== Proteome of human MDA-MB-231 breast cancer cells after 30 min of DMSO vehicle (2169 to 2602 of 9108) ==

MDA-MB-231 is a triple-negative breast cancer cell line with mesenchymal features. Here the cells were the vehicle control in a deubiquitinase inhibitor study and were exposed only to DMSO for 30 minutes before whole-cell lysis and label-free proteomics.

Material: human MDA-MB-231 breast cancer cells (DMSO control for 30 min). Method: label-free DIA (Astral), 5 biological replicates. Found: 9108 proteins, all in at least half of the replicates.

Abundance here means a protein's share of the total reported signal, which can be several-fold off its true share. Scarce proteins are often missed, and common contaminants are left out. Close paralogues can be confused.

Gene	Accession	Protein	Share (ppm)
PRRC2C	Q9Y520	Protein PRRC2C	53
SUCLG2	Q96I99	Succinate--CoA ligase [GDP-forming] subunit beta, mitochondrial	53
POLDIP2	Q9Y2S7	Polymerase delta-interacting protein 2	53
CHLSN	Q9BRJ6	Protein cholesin	53
PPP1R13L	Q8WUF5	RelA-associated inhibitor	53
GFUS	Q13630	GDP-L-fucose synthase	53
RNASEH2C	Q8TDP1	Ribonuclease H2 subunit C	53
MIEN1	Q9BRT3	Migration and invasion enhancer 1	53
DCUN1D1	Q96GG9	DCN1-like protein 1	53
QKI	Q96PU8	KH domain-containing RNA-binding protein QKI	53
SPTLC1	O15269	Serine palmitoyltransferase 1	53
PLAA	Q9Y263	Phospholipase A-2-activating protein	53
DIS3L2	Q8IYB7	DIS3-like exonuclease 2	53
AFG3L2	Q9Y4W6	Mitochondrial inner membrane m-AAA protease component AFG3L2	53
NUFIP2	Q7Z417	FMR1-interacting protein NUFIP2	53
SLC37A2	Q8TED4	Glucose-6-phosphate exchanger SLC37A2	53
STXBP1	P61764	Syntaxin-binding protein 1	53
HK2	P52789	Hexokinase-2	53
ABHD12	Q8N2K0	Lysophosphatidylserine lipase ABHD12	53
NHP2	Q9NX24	H/ACA ribonucleoprotein complex subunit 2	53
NOP16	Q9Y3C1	Nucleolar protein 16	53
POLR1D	P0DPB6	DNA-directed RNA polymerases I and III subunit RPAC2	53
CFDP1	Q9UEE9	Craniofacial development protein 1	53
MAN1A1	P33908	Mannosyl-oligosaccharide 1,2-alpha-mannosidase IA	52
RIPK1	Q13546	Receptor-interacting serine/threonine-protein kinase 1	52
MPHOSPH10	O00566	U3 small nucleolar ribonucleoprotein protein MPP10	52
NCBP2	P52298	Nuclear cap-binding protein subunit 2	52
TOM1	O60784	Target of Myb1 membrane trafficking protein	52
MYH14	Q7Z406	Myosin-14	52
HAGH	Q16775	Hydroxyacylglutathione hydrolase, mitochondrial	52
ATXN2L	Q8WWM7	Ataxin-2-like protein	52
NUP85	Q9BW27	Nuclear pore complex protein Nup85	52
MYO18A	Q92614	Unconventional myosin-XVIIIa	52
FIS1	Q9Y3D6	Mitochondrial fission 1 protein	52
MRPL23	Q16540	Large ribosomal subunit protein uL23m	52
ECHDC1	Q9NTX5	Ethylmalonyl-CoA decarboxylase	52
TOLLIP	Q9H0E2	Toll-interacting protein	52
FAM120B	Q96EK7	Constitutive coactivator of peroxisome proliferator-activated receptor gamma	52
GADD45GIP1	Q8TAE8	Large ribosomal subunit protein mL64	52
HMGCS1	Q01581	Hydroxymethylglutaryl-CoA synthase, cytoplasmic	52
STK10	O94804	Serine/threonine-protein kinase 10	52
MTX2	O75431	Metaxin-2	52
NUP214	P35658	Nuclear pore complex protein Nup214	52
STAG1	Q8WVM7	Cohesin subunit SA-1	52
SUCLA2	Q9P2R7	Succinate--CoA ligase [ADP-forming] subunit beta, mitochondrial	52
DST	Q03001	Dystonin	52
PRKRA	O75569	Interferon-inducible double-stranded RNA-dependent protein kinase activator A	52
ZC3H15	Q8WU90	Zinc finger CCCH domain-containing protein 15	52
VTA1	Q9NP79	Vacuolar protein sorting-associated protein VTA1 homolog	52
PPIC	P45877	Peptidyl-prolyl cis-trans isomerase C	52
ARMT1	Q9H993	Damage-control phosphatase ARMT1	52
COX20	Q5RI15	Cytochrome c oxidase assembly protein COX20, mitochondrial	52
TWF1	Q12792	Twinfilin-1	52
PCBD1	P61457	Pterin-4-alpha-carbinolamine dehydratase	52
PHGDH	O43175	D-3-phosphoglycerate dehydrogenase	51
TSR1	Q2NL82	Pre-rRNA-processing protein TSR1 homolog	51
KYAT3	Q6YP21	Kynurenine--oxoglutarate transaminase 3	51
USP39	Q53GS9	Ubiquitin carboxyl-terminal hydrolase 39	51
SFSWAP	Q12872	Splicing factor, suppressor of white-apricot homolog	51
AP2A2	O94973	AP-2 complex subunit alpha-2	51
C11orf54	Q9H0W9	Ester hydrolase C11orf54	51
GTF2F1	P35269	General transcription factor IIF subunit 1	51
ARHGEF18	Q6ZSZ5	Rho guanine nucleotide exchange factor 18	51
STK24	Q9Y6E0	Serine/threonine-protein kinase 24	51
CRAT	P43155	Carnitine O-acetyltransferase	51
ARL2	P36404	ADP-ribosylation factor-like protein 2	51
HTATIP2	Q9BUP3	Protein HTATIP2	51
RAP2B	P61225	Ras-related protein Rap-2b	51
POLR2B	P30876	DNA-directed RNA polymerase II subunit RPB2	51
GNPNAT1	Q96EK6	Glucosamine 6-phosphate N-acetyltransferase	51
PPP2R1B	P30154	Serine/threonine-protein phosphatase 2A 65 kDa regulatory subunit A beta isoform	51
TMF1	P82094	TATA element modulatory factor	51
KDSR	Q06136	3-ketodihydrosphingosine reductase	51
CLPTM1	O96005	Putative lipid scramblase CLPTM1	51
NDUFB1	O75438	NADH dehydrogenase [ubiquinone] 1 beta subcomplex subunit 1	51
RAB32	Q13637	Ras-related protein Rab-32	51
TPP2	P29144	Tripeptidyl-peptidase 2	51
PCGF2	P35227	Polycomb group RING finger protein 2	51
VPS4A	Q9UN37	Vacuolar protein sorting-associated protein 4A	51
DDX50	Q9BQ39	ATP-dependent RNA helicase DDX50	51
PPP2R5C	Q13362	Serine/threonine-protein phosphatase 2A 56 kDa regulatory subunit gamma isoform	51
TOMM6	Q96B49	Mitochondrial import receptor subunit TOM6 homolog	51
GBF1	Q92538	Golgi-specific brefeldin A-resistance guanine nucleotide exchange factor 1	51
XPOT	O43592	Exportin-T	51
C4A	P0C0L4	Complement C4-A	51
RBMS2	Q15434	RNA-binding motif, single-stranded-interacting protein 2	51
CDC26	Q8NHZ8	Anaphase-promoting complex subunit CDC26	51
DNAJC13	O75165	DnaJ homolog subfamily C member 13	51
EIF2B4	Q9UI10	Translation initiation factor eIF2B subunit delta	51
STXBP2	Q15833	Syntaxin-binding protein 2	50
PIR	O00625	Pirin	50
DCTN4	Q9UJW0	Dynactin subunit 4	50
SNX5	Q9Y5X3	Sorting nexin-5	50
WDFY1	Q8IWB7	WD repeat and FYVE domain-containing protein 1	50
NIPSNAP3A	Q9UFN0	Protein NipSnap homolog 3A	50
PPP6R1	Q9UPN7	Serine/threonine-protein phosphatase 6 regulatory subunit 1	50
VAC14	Q08AM6	Protein VAC14 homolog	50
GNL2	Q13823	Nucleolar GTP-binding protein 2	50
RAB3GAP1	Q15042	Rab3 GTPase-activating protein catalytic subunit	50
QSOX2	Q6ZRP7	Sulfhydryl oxidase 2	50
MELTF	P08582	Melanotransferrin	50
AKAP9	Q99996	A-kinase anchor protein 9	50
PNPLA6	Q8IY17	Patatin-like phospholipase domain-containing protein 6	50
NIPSNAP2	O75323	Protein NipSnap homolog 2	50
MRPL10	Q7Z7H8	Large ribosomal subunit protein uL10m	50
EDC4	Q6P2E9	Enhancer of mRNA-decapping protein 4	50
PRNP	P04156	Major prion protein	50
TACC2	O95359	Transforming acidic coiled-coil-containing protein 2	50
PTP4A2	Q12974	Protein tyrosine phosphatase type IVA 2	50
TEX264	Q9Y6I9	Testis-expressed protein 264	50
PRPF3	O43395	U4/U6 small nuclear ribonucleoprotein Prp3	50
STK25	O00506	Serine/threonine-protein kinase 25	50
NUDT9	Q9BW91	ADP-ribose pyrophosphatase, mitochondrial	50
OGFOD1	Q8N543	Prolyl 3-hydroxylase OGFOD1	50
GTSE1	Q9NYZ3	G2 and S phase-expressed protein 1	50
DCTN6	O00399	Dynactin subunit 6	50
TTC38	Q5R3I4	Tetratricopeptide repeat protein 38	50
TMBIM1	Q969X1	Protein lifeguard 3	50
PHF10	Q8WUB8	PHD finger protein 10	50
UBL4A	P11441	Ubiquitin-like protein 4A	50
POLE3	Q9NRF9	DNA polymerase epsilon subunit 3	50
CPPED1	Q9BRF8	Serine/threonine-protein phosphatase CPPED1	50
CASP6	P55212	Caspase-6	50
ZNF143	P52747	Zinc finger protein 143	50
AP3M1	Q9Y2T2	AP-3 complex subunit mu-1	50
SCRIB	Q14160	Protein scribble homolog	50
PTCD3	Q96EY7	Small ribosomal subunit protein mS39	50
GOLM1	Q8NBJ4	Golgi membrane protein 1	50
EMC1	Q8N766	ER membrane protein complex subunit 1	50
PPP4R1	Q8TF05	Serine/threonine-protein phosphatase 4 regulatory subunit 1	49
IRF3	Q14653	Interferon regulatory factor 3	49
RIMOC1	A6NDU8	RAB7A-interacting MON1-CCZ1 complex subunit 1	49
MSRA	Q9UJ68	Mitochondrial peptide methionine sulfoxide reductase	49
BCAR3	O75815	Breast cancer anti-estrogen resistance protein 3	49
BID	P55957	BH3-interacting domain death agonist	49
TBC1D2	Q9BYX2	TBC1 domain family member 2A	49
ANXA8	P13928	Annexin A8	49
UBE2S	Q16763	Ubiquitin-conjugating enzyme E2 S	49
MRPL11	Q9Y3B7	Large ribosomal subunit protein uL11m	49
SYNJ2BP	P57105	Synaptojanin-2-binding protein	49
AGFG1	P52594	Arf-GAP domain and FG repeat-containing protein 1	49
SPINT2	O43291	Kunitz-type protease inhibitor 2	49
DDRGK1	Q96HY6	DDRGK domain-containing protein 1	49
HRAS	P01112	GTPase HRas	49
EXOSC9	Q06265	Exosome complex component RRP45	49
TIMM8B	Q9Y5J9	Mitochondrial import inner membrane translocase subunit Tim8 B	49
EPN1	Q9Y6I3	Epsin-1	49
FN1	P02751	Fibronectin	49
ITGAV	P06756	Integrin alpha-V	49
IRF2BP2	Q7Z5L9	Interferon regulatory factor 2-binding protein 2	49
NIFK	Q9BYG3	MKI67 FHA domain-interacting nucleolar phosphoprotein	49
CUX1	P39880	Homeobox protein cut-like 1	49
DNM3	Q9UQ16	Dynamin-3	48
NUDCD2	Q8WVJ2	NudC domain-containing protein 2	48
FKBP7	Q9Y680	Peptidyl-prolyl cis-trans isomerase FKBP7	48
PRKCD	Q05655	Protein kinase C delta type	48
RNF126	Q9BV68	E3 ubiquitin-protein ligase RNF126	48
DNAJC11	Q9NVH1	DnaJ homolog subfamily C member 11	48
TBC1D2B	Q9UPU7	TBC1 domain family member 2B	48
PRKACB	P22694	cAMP-dependent protein kinase catalytic subunit beta	48
MPZL1	O95297	Myelin protein zero-like protein 1	48
TMX2	Q9Y320	Thioredoxin-related transmembrane protein 2	48
PRCP	P42785	Lysosomal Pro-X carboxypeptidase	48
MNAT1	P51948	CDK-activating kinase assembly factor MAT1	48
ADRM1	Q16186	Proteasomal ubiquitin receptor ADRM1	48
NUDT1	P36639	Oxidized purine nucleoside triphosphate hydrolase	48
GNA13	Q14344	Guanine nucleotide-binding protein subunit alpha-13	48
LMO7	Q8WWI1	LIM domain only protein 7	48
MRPS16	Q9Y3D3	Small ribosomal subunit protein bS16m	48
DENND10	Q8TCE6	DENN domain-containing protein 10	48
CHMP2B	Q9UQN3	Charged multivesicular body protein 2b	48
SMCHD1	A6NHR9	Structural maintenance of chromosomes flexible hinge domain-containing protein 1	48
YKT6	O15498	Synaptobrevin homolog YKT6	48
PPIH	O43447	Peptidyl-prolyl cis-trans isomerase H	48
MRPL19	P49406	Large ribosomal subunit protein bL19m	48
MACROD1	Q9BQ69	ADP-ribose glycohydrolase MACROD1	48
MRPL49	Q13405	Large ribosomal subunit protein mL49	48
MDP1	Q86V88	Magnesium-dependent phosphatase 1	48
CYBRD1	Q53TN4	Plasma membrane ascorbate-dependent reductase CYBRD1	48
CHMP2A	O43633	Charged multivesicular body protein 2a	48
RFC2	P35250	Replication factor C subunit 2	48
SMAD3	P84022	Mothers against decapentaplegic homolog 3	48
SNAP29	O95721	Synaptosomal-associated protein 29	48
TSG101	Q99816	Tumor susceptibility gene 101 protein	48
NES	P48681	Nestin	48
PINX1	Q96BK5	PIN2/TERF1-interacting telomerase inhibitor 1	48
RAI14	Q9P0K7	Ankycorbin	48
VMA21	Q3ZAQ7	Vacuolar ATPase assembly integral membrane protein VMA21	48
MARCKSL1	P49006	MARCKS-related protein	48
MRPL37	Q9BZE1	Large ribosomal subunit protein mL37	48
HIBCH	Q6NVY1	3-hydroxyisobutyryl-CoA hydrolase, mitochondrial	48
RFC3	P40938	Replication factor C subunit 3	47
PRKACA	P17612	cAMP-dependent protein kinase catalytic subunit alpha	47
CHERP	Q8IWX8	Calcium homeostasis endoplasmic reticulum protein	47
ACTR10	Q9NZ32	Actin-related protein 10	47
DCPS	Q96C86	m7GpppX diphosphatase	47
RALB	P11234	Ras-related protein Ral-B	47
EML2	O95834	Echinoderm microtubule-associated protein-like 2	47
UACA	Q9BZF9	Uveal autoantigen with coiled-coil domains and ankyrin repeats	47
UQCR10	Q9UDW1	Cytochrome b-c1 complex subunit 9	47
NTPCR	Q9BSD7	Cancer-related nucleoside-triphosphatase	47
UQCRH	P07919	Cytochrome b-c1 complex subunit 6, mitochondrial	47
SELENOI	Q9C0D9	Ethanolaminephosphotransferase 1	47
EXOSC2	Q13868	Exosome complex component RRP4	47
GOLGA4	Q13439	Golgin subfamily A member 4	47
IK	Q13123	Protein Red	47
GOLGA2	Q08379	Golgin subfamily A member 2	47
PCYT2	Q99447	Ethanolamine-phosphate cytidylyltransferase	47
TOM1L2	Q6ZVM7	TOM1-like protein 2	47
QNG1	Q5T6V5	Queuosine 5'-phosphate N-glycosylase/hydrolase	47
DRAP1	Q14919	Dr1-associated corepressor	47
DSG2	Q14126	Desmoglein-2	47
NIF3L1	Q9GZT8	NIF3-like protein 1	47
EMC7	Q9NPA0	Endoplasmic reticulum membrane protein complex subunit 7	47
IFIT1	P09914	Antiviral innate immune response effector IFIT1	47
RBM10	P98175	RNA-binding protein 10	47
ILKAP	Q9H0C8	Integrin-linked kinase-associated serine/threonine phosphatase 2C	47
ZNF622	Q969S3	Cytoplasmic 60S subunit biogenesis factor ZNF622	47
ATXN10	Q9UBB4	Ataxin-10	47
MRPS23	Q9Y3D9	Small ribosomal subunit protein mS23	47
TMEM11	P17152	Transmembrane protein 11, mitochondrial	47
ARMC1	Q9NVT9	Armadillo repeat-containing protein 1	47
ATG5	Q9H1Y0	Autophagy protein 5	47
VMP1	Q96GC9	Vacuole membrane protein 1	47
APOBEC3C	Q9NRW3	DNA dC->dU-editing enzyme APOBEC-3C	47
UTP20	O75691	Small subunit processome component 20 homolog	46
NTMT1	Q9BV86	N-terminal Xaa-Pro-Lys N-methyltransferase 1	46
SART1	O43290	U4/U6.U5 tri-snRNP-associated protein 1	46
PDCD4	Q53EL6	Programmed cell death protein 4	46
CHTOP	Q9Y3Y2	Chromatin target of PRMT1 protein	46
PLPBP	O94903	Pyridoxal phosphate homeostasis protein	46
RAB8B	Q92930	Ras-related protein Rab-8B	46
AUP1	Q9Y679	Lipid droplet-regulating VLDL assembly factor AUP1	46
CCDC6	Q16204	Coiled-coil domain-containing protein 6	46
GRIPAP1	Q4V328	GRIP1-associated protein 1	46
CTR9	Q6PD62	RNA polymerase-associated protein CTR9 homolog	46
SDC1	P18827	Syndecan-1	46
BCAR1	P56945	Breast cancer anti-estrogen resistance protein 1	46
TSEN15	Q8WW01	tRNA-splicing endonuclease subunit Sen15	46
MSH2	P43246	DNA mismatch repair protein Msh2	46
UNC45A	Q9H3U1	Protein unc-45 homolog A	46
TMEM97	Q5BJF2	Sigma intracellular receptor 2	46
BUD31	P41223	Protein BUD31 homolog	46
MORF4L1	Q9UBU8	Mortality factor 4-like protein 1	46
GALNT10	Q86SR1	Polypeptide N-acetylgalactosaminyltransferase 10	46
PGK2	P07205	Phosphoglycerate kinase 2	45
PLXNB2	O15031	Plexin-B2	45
M6PR	P20645	Cation-dependent mannose-6-phosphate receptor	45
DDX47	Q9H0S4	Probable ATP-dependent RNA helicase DDX47	45
RRAS2	P62070	Ras-related protein R-Ras2	45
GYS1	P13807	Glycogen [starch] synthase, muscle	45
DDX23	Q9BUQ8	Probable ATP-dependent RNA helicase DDX23	45
PEX19	P40855	Peroxisomal biogenesis factor 19	45
MT-ATP6	P00846	ATP synthase F(0) complex subunit a	45
SDHAF4	Q5VUM1	Succinate dehydrogenase assembly factor 4, mitochondrial	45
POLR2C	P19387	DNA-directed RNA polymerase II subunit RPB3	45
TNPO2	O14787	Transportin-2	45
DR1	Q01658	Protein Dr1	45
EPB41L2	O43491	Band 4.1-like protein 2	45
ACYP1	P07311	Acylphosphatase-1	45
CTCF	P49711	Transcriptional repressor CTCF	45
ATAD1	Q8NBU5	Outer mitochondrial transmembrane helix translocase	45
SRXN1	Q9BYN0	Sulfiredoxin-1	45
GRN	P28799	Progranulin	45
UBAP2	Q5T6F2	Ubiquitin-associated protein 2	45
RIPOR1	Q6ZS17	Rho family-interacting cell polarization regulator 1	45
STAMBP	O95630	STAM-binding protein	45
FMNL3	Q8IVF7	Formin-like protein 3	45
ZFPL1	O95159	Zinc finger protein-like 1	45
RAB5B	P61020	Ras-related protein Rab-5B	45
PTK6	Q13882	Protein-tyrosine kinase 6	45
NOP14	P78316	Nucleolar protein 14	45
NUP160	Q12769	Nuclear pore complex protein Nup160	45
ELOVL1	Q9BW60	Very long chain fatty acid elongase 1	45
DUSP12	Q9UNI6	Dual specificity protein phosphatase 12	45
THOC5	Q13769	THO complex subunit 5	45
UBQLN4	Q9NRR5	Ubiquilin-4	45
RPS6KA3	P51812	Ribosomal protein S6 kinase alpha-3	45
FAM136A	Q96C01	Protein FAM136A	45
MRPS18B	Q9Y676	Small ribosomal subunit protein mS40	44
GSTM1	P09488	Glutathione S-transferase Mu 1	44
UBR2	Q8IWV8	E3 ubiquitin-protein ligase UBR2	44
SCAF11	Q99590	Protein SCAF11	44
PARD3	Q8TEW0	Partitioning defective 3 homolog	44
CTNNBL1	Q8WYA6	Beta-catenin-like protein 1	44
FUT8	Q9BYC5	Alpha-(1,6)-fucosyltransferase	44
MRPL33	O75394	Large ribosomal subunit protein bL33m	44
CNPY3	Q9BT09	Protein canopy homolog 3	44
AQR	O60306	RNA helicase aquarius	44
ERGIC1	Q969X5	Endoplasmic reticulum-Golgi intermediate compartment protein 1	44
NQO1	P15559	NAD(P)H dehydrogenase [quinone] 1	44
FAF1	Q9UNN5	FAS-associated factor 1	44
EXOSC7	Q15024	Exosome complex component RRP42	44
RAB34	Q9BZG1	Ras-related protein Rab-34	44
NME7	Q9Y5B8	Nucleoside diphosphate kinase homolog 7	44
AASS	Q9UDR5	Alpha-aminoadipic semialdehyde synthase, mitochondrial	44
BAZ1B	Q9UIG0	Tyrosine-protein kinase BAZ1B	44
HGH1	Q9BTY7	Protein HGH1 homolog	44
PRP4K	Q13523	Serine/threonine-protein kinase PRP4 homolog	44
NOL7	Q9UMY1	U3 small nucleolar RNA-associated protein NOL7	44
KDM1A	O60341	Lysine-specific histone demethylase 1A	44
FBLN1	P23142	Fibulin-1	44
MRPL46	Q9H2W6	Large ribosomal subunit protein mL46	44
SPATA20	Q8TB22	Spermatogenesis-associated protein 20	44
PTK2	Q05397	Focal adhesion kinase 1	44
SREK1	Q8WXA9	Splicing regulatory glutamine/lysine-rich protein 1	44
BAG5	Q9UL15	BAG family molecular chaperone regulator 5	44
MFN2	O95140	Mitofusin-2	44
ARHGEF2	Q92974	Rho guanine nucleotide exchange factor 2	44
POLA2	Q14181	DNA polymerase alpha subunit B	44
VPS45	Q9NRW7	Vacuolar protein sorting-associated protein 45	43
TMTC3	Q6ZXV5	Protein O-mannosyl-transferase TMTC3	43
C11orf68	Q9H3H3	UPF0696 protein C11orf68	43
NUB1	Q9Y5A7	NEDD8 ultimate buster 1	43
NDUFV2	P19404	NADH dehydrogenase [ubiquinone] flavoprotein 2, mitochondrial	43
CDK11A	Q9UQ88	Cyclin-dependent kinase 11A	43
CDC42BPB	Q9Y5S2	Serine/threonine-protein kinase MRCK beta	43
MRPL47	Q9HD33	Large ribosomal subunit protein uL29m	43
VKORC1L1	Q8N0U8	Vitamin K epoxide reductase complex subunit 1-like protein 1	43
MVK	Q03426	Mevalonate kinase	43
FN3KRP	Q9HA64	Ketosamine-3-kinase	43
SPC25	Q9HBM1	Kinetochore protein Spc25	43
NT5DC1	Q5TFE4	5'-nucleotidase domain-containing protein 1	43
EXOSC10	Q01780	Exosome complex component 10	43
CIAO1	O76071	Probable cytosolic iron-sulfur protein assembly protein CIAO1	43
PMPCB	O75439	Mitochondrial-processing peptidase subunit beta	43
MSTO1	Q9BUK6	Protein misato homolog 1	43
DDX56	Q9NY93	Probable ATP-dependent RNA helicase DDX56	43
ATP5F1E/ATP5F1EP2	P56381	ATP synthase F(1) complex subunit epsilon, mitochondrial	43
ABCF3	Q9NUQ8	ATP-binding cassette sub-family F member 3	43
PCK2	Q16822	Phosphoenolpyruvate carboxykinase [GTP], mitochondrial	43
BMS1	Q14692	Ribosome biogenesis protein BMS1 homolog	43
TUBGCP2	Q9BSJ2	Gamma-tubulin complex component 2	43
RETSAT	Q6NUM9	All-trans-retinol 13,14-reductase	43
STX4	Q12846	Syntaxin-4	43
TNPO3	Q9Y5L0	Transportin-3	43
NCK1	P16333	SH2/SH3 adapter protein NCK1	43
GALK1	P51570	Galactokinase	43
TRIP6	Q15654	Thyroid receptor-interacting protein 6	43
DCAF8	Q5TAQ9	DDB1- and CUL4-associated factor 8	43
THEM6	Q8WUY1	Protein THEM6	43
PLCB3	Q01970	1-phosphatidylinositol 4,5-bisphosphate phosphodiesterase beta-3	43
STUB1	Q9UNE7	E3 ubiquitin-protein ligase CHIP	43
GNL3	Q9BVP2	Guanine nucleotide-binding protein-like 3	43
CDC27	P30260	Cell division cycle protein 27 homolog	43
C8orf33	Q9H7E9	UPF0488 protein C8orf33	43
USP15	Q9Y4E8	Ubiquitin carboxyl-terminal hydrolase 15	42
SEH1L	Q96EE3	Nucleoporin SEH1	42
RPS29	P62273	Small ribosomal subunit protein uS14	42
TP53BP1	Q12888	TP53-binding protein 1	42
CLUH	O75153	Clustered mitochondria protein homolog	42
COMMD6	Q7Z4G1	COMM domain-containing protein 6	42
AASDHPPT	Q9NRN7	L-aminoadipate-semialdehyde dehydrogenase-phosphopantetheinyl transferase	42
MBD3	O95983	Methyl-CpG-binding domain protein 3	42
UBXN6	Q9BZV1	UBX domain-containing protein 6	42
TMEM167A	Q8TBQ9	Protein kish-A	42
SART3	Q15020	Spliceosome associated factor 3, U4/U6 recycling protein	42
KIAA1217	Q5T5P2	Sickle tail protein homolog	42
ARFGAP2	Q8N6H7	ADP-ribosylation factor GTPase-activating protein 2	42
URM1	Q9BTM9	Ubiquitin-related modifier 1	42
RBX1	P62877	E3 ubiquitin-protein ligase RBX1	42
PRXL2A	Q9BRX8	Peroxiredoxin-like 2A	42
CLPX	O76031	ATP-dependent clpX-like chaperone, mitochondrial	42
NFKB1	P19838	Nuclear factor NF-kappa-B p105 subunit	42
FTSJ3	Q8IY81	pre-rRNA 2'-O-ribose RNA methyltransferase FTSJ3	42
WDR44	Q5JSH3	WD repeat-containing protein 44	42
AKAP8L	Q9ULX6	A-kinase anchor protein 8-like	42
UBE3C	Q15386	Ubiquitin-protein ligase E3C	42
RNF213	Q63HN8	E3 ubiquitin-protein ligase RNF213	42
NCDN	Q9UBB6	Neurochondrin	42
CLIC3	O95833	Chloride intracellular channel protein 3	42
ACADM	P11310	Medium-chain specific acyl-CoA dehydrogenase, mitochondrial	42
RRP15	Q9Y3B9	RRP15-like protein	42
TMA16	Q96EY4	Translation machinery-associated protein 16	42
GNB4	Q9HAV0	Guanine nucleotide-binding protein subunit beta-4	42
TJP1	Q07157	Tight junction protein 1	42
PDS5B	Q9NTI5	Sister chromatid cohesion protein PDS5 homolog B	42
NDUFS5	O43920	NADH dehydrogenase [ubiquinone] iron-sulfur protein 5	42
HYI	Q5T013	Putative hydroxypyruvate isomerase	42
SYMPK	Q92797	Symplekin	42
RECQL	P46063	ATP-dependent DNA helicase Q1	42
ACSF2	Q96CM8	Medium-chain acyl-CoA ligase ACSF2, mitochondrial	42
PRKAA1	Q13131	5'-AMP-activated protein kinase catalytic subunit alpha-1	42
PPM1A	P35813	Protein phosphatase 1A	42
BRD4	O60885	Bromodomain-containing protein 4	42
DIS3	Q9Y2L1	Exosome complex exonuclease RRP44	42
PPP1R8	Q12972	Nuclear inhibitor of protein phosphatase 1	42
EIF1AX	P47813	Eukaryotic translation initiation factor 1A, X-chromosomal	42
PHAX	Q9H814	Phosphorylated adapter RNA export protein	42
CUL4A	Q13619	Cullin-4A	42
DOHH	Q9BU89	Deoxyhypusine hydroxylase	42
PLOD2	O00469	Procollagen-lysine,2-oxoglutarate 5-dioxygenase 2	42
SCAF8	Q9UPN6	SR-related and CTD-associated factor 8	42
EPS15L1	Q9UBC2	Epidermal growth factor receptor substrate 15-like 1	41
POLD3	Q15054	DNA polymerase delta subunit 3	41
MTERF4	Q7Z6M4	Transcription termination factor 4, mitochondrial	41
JMJD6	Q6NYC1	Bifunctional arginine demethylase and lysyl-hydroxylase JMJD6	41
LOXL2	Q9Y4K0	Lysyl oxidase homolog 2	41
MICAL2	O94851	[F-actin]-monooxygenase MICAL2	41
TPRKB	Q9Y3C4	EKC/KEOPS complex subunit TPRKB	41
KIF23	Q02241	Kinesin-like protein KIF23	41
DDX19A	Q9NUU7	ATP-dependent RNA helicase DDX19A	41
GOLPH3	Q9H4A6	Golgi phosphoprotein 3	41
MRPL45	Q9BRJ2	Large ribosomal subunit protein mL45	41
CHID1	Q9BWS9	Chitinase domain-containing protein 1	41
CHCHD4	Q8N4Q1	Mitochondrial intermembrane space import and assembly protein 40	41
PPP1R2	P41236	Protein phosphatase inhibitor 2	41
TM9SF1	O15321	Transmembrane 9 superfamily member 1	41
APPL1	Q9UKG1	DCC-interacting protein 13-alpha	41
PLAT	P00750	Tissue-type plasminogen activator	41
RAB11A	P62491	Ras-related protein Rab-11A	41
SEPTIN6	Q14141	Septin-6	41
ACAA2	P42765	3-ketoacyl-CoA thiolase, mitochondrial	41
AP1S2	P56377	AP-1 complex subunit sigma-2	41
NOC3L	Q8WTT2	Nucleolar complex protein 3 homolog	41
SIGMAR1	Q99720	Sigma non-opioid intracellular receptor 1	41
NRM	Q8IXM6	Nurim	41
MAST4	O15021	Microtubule-associated serine/threonine-protein kinase 4	41
POLR2D	O15514	DNA-directed RNA polymerase II subunit RPB4	41
PSMG1	O95456	Proteasome assembly chaperone 1	41
PTPN12	Q05209	Tyrosine-protein phosphatase non-receptor type 12	41
BAIAP2	Q9UQB8	BAR/IMD domain-containing adapter protein 2	40
SACM1L	Q9NTJ5	Phosphatidylinositol-3-phosphatase SAC1	40
DNASE2	O00115	Deoxyribonuclease-2-alpha	40
PIH1D1	Q9NWS0	PIH1 domain-containing protein 1	40
ERC1	Q8IUD2	ELKS/Rab6-interacting/CAST family member 1	40
ATP6AP2	O75787	Renin receptor	40
EXOC4	Q96A65	Exocyst complex component 4	40
LUZP1	Q86V48	Leucine zipper protein 1	40
LRRFIP2	Q9Y608	Leucine-rich repeat flightless-interacting protein 2	40
RRP9	O43818	U3 small nucleolar RNA-interacting protein 2	40
MRPL51	Q4U2R6	Large ribosomal subunit protein mL51	40
DCK	P27707	Deoxycytidine kinase	40
CEP55	Q53EZ4	Centrosomal protein of 55 kDa	40